Bmpr2 (Bone morphogenetic protein receptor type-2) in Mus musculus

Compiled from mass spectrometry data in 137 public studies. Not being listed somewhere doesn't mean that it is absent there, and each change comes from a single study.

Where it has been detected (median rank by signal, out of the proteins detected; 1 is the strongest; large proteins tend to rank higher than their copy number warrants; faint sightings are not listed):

  Hepa 1-6 cells	rank 300 of 7800 (1 study)
  cerebral microvessels	rank 650 of 2300 (1 study)
  dentate gyrus	rank 1600 of 4700 (1 study)
  prefrontal cortex	rank 1900 of 6200 (3 studies, 1600 to 3100)
  kidney glomerulus	rank 2300 of 8800 (1 study)
  thalamus	rank 2500 of 8800 (1 study)
  glomerular endothelial cells	rank 1800 of 4000 (1 study)
  ovary	rank 2600 of 7900 (1 study)
  mesangial cells	rank 1800 of 3500 (1 study)
  NIH-3T3 cells	rank 2500 of 6800 (1 study)
  liver endothelial cells	rank 2000 of 4100 (1 study)
  striatum	rank 2800 of 7200 (4 studies, 2500 to 3800)
  cultured hippocampal neurons	rank 2200 of 4400 (1 study)
  frontal cortex	rank 2400 of 5400 (2 studies, 2400 to 2500)
  glomerulus	rank 3000 of 7400 (2 studies, 2800 to 3300)
  brain	rank 2900 of 6300 (22 studies, middle half 2300 to 3500)
  lung	rank 3000 of 6300 (13 studies, middle half 1700 to 3700)
  cerebral cortex	rank 3100 of 6600 (9 studies, middle half 2800 to 3600)
  oocytes	rank 2400 of 3800 (2 studies, 2300 to 2500)
  nucleus accumbens	rank 3000 of 5400 (1 study)
  hippocampus	rank 3100 of 5600 (18 studies, middle half 2500 to 3700)
  liver sinusoidal endothelial cells	rank 3300 of 6500 (1 study)
  brain endothelial cells	rank 3100 of 5500 (3 studies, 1400 to 4800)
  E0771 cells	rank 3200 of 6000 (1 study)
  cortical neurons	rank 3500 of 6900 (3 studies, 3000 to 4700)
  cortex	rank 3400 of 6700 (1 study)
  primary neurons	rank 4100 of 9200 (1 study)
  glomeruli	rank 4400 of 9700 (1 study)
  hypothalamus	rank 3800 of 7100 (3 studies, 2800 to 4600)
  hippocampal graft (Homo sapiens with Mus musculus)	rank 4000 of 7600 (1 study)
  forebrain	rank 4000 of 7600 (1 study)
  heart left ventricle	rank 3300 of 5000 (1 study)
  B16-F10 cells	rank 3900 of 7400 (1 study)
  cerebellum	rank 3700 of 6300 (2 studies, 3500 to 3800)
  hippocampal neurons	rank 4300 of 8000 (1 study)
  kidney	rank 4000 of 7000 (4 studies, 3700 to 4200)
  pancreatic cancer cells	rank 4100 of 7100 (1 study)
  embryonic fibroblasts	rank 4100 of 6600 (2 studies, 3700 to 4400)
  spinal cord	rank 4300 of 6900 (1 study)
  bone marrow-derived macrophages	rank 4700 of 7800 (1 study)
  retina	rank 4600 of 7500 (2 studies, 4200 to 5000)
  mast cells	rank 4300 of 6600 (1 study)
  sciatic nerve	rank 4400 of 6700 (2 studies, 4000 to 4700)
  spinal cord stem cell cultures	rank 4800 of 7700 (1 study)
  podocytes	rank 4800 of 7400 (1 study)
  ML-1 cells	rank 4800 of 7100 (1 study)
  fibroblasts	rank 5100 of 7900 (1 study)
  hepatoma cells	rank 5400 of 8600 (1 study)
  IMG microglial cells	rank 5300 of 8300 (1 study)
  embryo head	rank 5100 of 7400 (1 study)
  thoracic aorta	rank 5300 of 7900 (1 study)
  dorsal root ganglion	rank 5800 of 8800 (2 studies, 5200 to 6400)

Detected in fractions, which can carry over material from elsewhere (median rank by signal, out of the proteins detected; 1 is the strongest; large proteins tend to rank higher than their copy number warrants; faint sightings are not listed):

  B16-F1R2 cells, extracellular vesicles	rank 90 of 1500 (1 study)
  B16-F1 cells, extracellular vesicles	rank 120 of 1500 (1 study)
  M1 myeloid leukemia cells, cell surface	rank 98 of 800 (1 study)
  B16-F10 cells, extracellular vesicles	rank 220 of 1400 (2 studies, 160 to 280)
  dermal microvascular endothelial cells, extracellular vesicles	rank 760 of 3300 (1 study)
  brain, membranes	rank 1100 of 4300 (2 studies, 1000 to 1100)
  cerebral cortex, synaptosomes	rank 1300 of 4800 (1 study)
  brain microvessels, microvascular fragments	rank 2200 of 9100 (1 study)
  lung, nuclear extract	rank 2200 of 7400 (1 study)
  cerebral cortex, synaptoneurosomes	rank 2500 of 8600 (1 study)

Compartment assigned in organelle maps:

  plasma membrane	cortical neurons, primary neurons

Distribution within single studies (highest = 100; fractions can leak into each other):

  glomerular endothelial cells 100, mesangial cells 88, podocytes 42
  brain 100, kidney 37, liver 20
  cerebral cortex 100, hippocampus 67, cerebellum 48
  fractions of 4T1 cells: small extracellular vesicles 100, motile vesicles 59, blebbisomes 34, large extracellular vesicles 24, down to 2800 g pellet 15

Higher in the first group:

  Compound 27 Elovl1 inhibitor (7 days) vs vehicle [membrane fraction of bone marrow cells from INR leukemic mice co-cultured with bone marrow endothelial cells]: 1.8× (n=3)
  FOXK1 overexpression vs empty vector, both activated with CD3/CD28 for 48 h [primary CD4+ T cells from mice transduced with a Foxk1 vector vs primary CD4+ T cells from mice transduced with an empty vector]: 1.7× (n=4)
  CD3/CD28 activation for 48 h vs non-stimulated, empty vector [primary CD4+ T cells from mice transduced with an empty vector]: quantified only in Control 48 h (n=4)
  wild-type C. rodentium-attached cells (6 dpi) vs uninfected [EpCAM+ colonic epithelial cells sorted from distal colon of C57BL/6 mice]: 1.7× (n=3)
  CRM12 C. rodentium-attached cells (6 dpi) vs uninfected [EpCAM+ colonic epithelial cells sorted from distal colon of C57BL/6 mice]: 1.5× (n=3)
  CYLD-deficient vs wild-type, day 3 of reprogramming [mouse embryonic fibroblasts and early iPSC colonies during reprogramming with Yamanaka factors]: 1.7× (n=3)
  CYLD-deficient vs wild-type, day 4 of reprogramming [mouse embryonic fibroblasts and early iPSC colonies during reprogramming with Yamanaka factors]: 1.6× (n=3)
  IL-4 vs untreated [cultured primary mouse mast cells]: 1.9× (n=4)
  IgE and IL-4 vs untreated [cultured primary mouse mast cells]: 1.9× (n=4)
  IL-4 and IL-33 vs untreated [cultured primary mouse mast cells]: 1.8× (n=4)
  IgE, IL-4 and IL-33 vs untreated [cultured primary mouse mast cells]: 1.9× (n=4)
  postnatal day 15 vs day 10 [oocytes isolated from mouse ovaries]: 7× (n=6)

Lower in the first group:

  T-cadherin siRNA vs control siRNA [C2C12 mouse myotubes]: 1.5× (n=4)
  Slc6a6 (TauT) knockout vs wild type [Lin-negative leukemia stem cells sorted from spleens of leukemic mice]: 4.8× (n=5)
  low arginine vs normal arginine medium, both with DMSO [mouse MBEC4 brain microvascular endothelial cells]: quantified only in DMSO control (n=3)
  4F mini-oocytes (day 21) vs in vivo fully grown oocytes [oocyte-like cells (mini-oocytes) induced in culture from mouse embryonic stem cells vs fully grown oocytes collected from ovaries of mice]: quantified only in In vivo oocytes (n=3)
  24 h 2D culture of primary hepatocytes vs whole liver [primary hepatocytes isolated from liver of adult male C57BL/6NTac mice and 2D-cultured vs liver of adult male C57BL/6NTac mice]: quantified only in Liver (n=8)

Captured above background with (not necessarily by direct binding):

  FZD4-BioID pull-down vs GFP-BioID pull-down [streptavidin pull-downs of V5-FZD4-BioID from mouse bEnd.3 brain endothelial cells vs streptavidin pull-downs of GFP-BioID from mouse bEnd.3 brain endothelial cells]: 3× (n=2)
  BIN1 isoform 1-TurboID vs cytosolic TurboID proximity labeling [streptavidin pull-downs of TurboID-biotinylated proteins from mouse N2a neuroblastoma cells stably expressing TurboID, labelled with 50 µM biotin for 30 min]: 2.5× (n=3)
  Anxa1-Cre APEX2 pull-down vs Cre-negative control, Lrrk2 G2019S vehicle [streptavidin pull-downs of APEX2-biotinylated proteins from the striatum of adult mice with Anxa1-Cre-targeted dopamine axons]: quantified only in G2019S vehicle (n=3)

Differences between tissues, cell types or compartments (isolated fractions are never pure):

  MoVes vs small EVs [extracellular vesicles from mouse 4T1 breast cancer cells]: 1.5× lower (n=3)
  MoVes vs large EVs [extracellular vesicles from mouse 4T1 breast cancer cells]: 2.1× higher (n=3)
  cerebellum vs frontal cortex [Mus musculus]: 2× lower (n=8)
  kidney vs brain [Mus musculus]: 2.8× lower (n=2)
  kidney vs brain [Mus musculus]: 1.5× lower (n=2)
  liver vs brain [Mus musculus]: 5× lower (n=2)
  liver vs brain [Mus musculus]: 1.6× lower (n=2)
  lung vs liver, ZT7 [Mus musculus nuclear extract]: 19× higher (n=3)
  lung vs liver, ZT10 [Mus musculus nuclear extract]: 16× higher (n=3)
  podocytes vs endothelial cells [Mus musculus]: 2.3× lower (n=5)

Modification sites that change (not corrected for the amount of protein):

  S532 phosphorylation (O35607): TrkC D240A;D242A knock-in vs wild type [cortex of 4-6 week-old mice]: 1.4× higher (n=4)
  S586 phosphorylation (O35607): TrkC D240A;D242A knock-in vs wild type [cortex of 4-6 week-old mice]: 1.3× higher (n=4)
  S680 phosphorylation (O35607): HBSS starvation (1 h) vs fed DMEM, in ULK1-re-expressing cells [ULK1/ULK2 double knockout mouse embryonic fibroblasts]: 1.8× higher (n=5)
  S680 phosphorylation (O35607): human ULK1 re-expression vs vector control, both starved in HBSS [ULK1/ULK2 double knockout mouse embryonic fibroblasts]: 6.9× higher (n=5)
  S843 phosphorylation (O35607): HBSS starvation (1 h) vs fed DMEM, in ULK1-re-expressing cells [ULK1/ULK2 double knockout mouse embryonic fibroblasts]: 2.2× higher (n=5)
  Y325 phosphotyrosine (O35607): Fgfr2 lacking exon 18 vs full-length Fgfr2 [mouse NMuMG mammary epithelial cells stably expressing the indicated construct]: 2.4× lower (n=3)
  Y979 phosphotyrosine (O35607): Fgfr2 lacking exon 18 vs full-length Fgfr2 [mouse NMuMG mammary epithelial cells stably expressing the indicated construct]: 2.8× lower (n=3)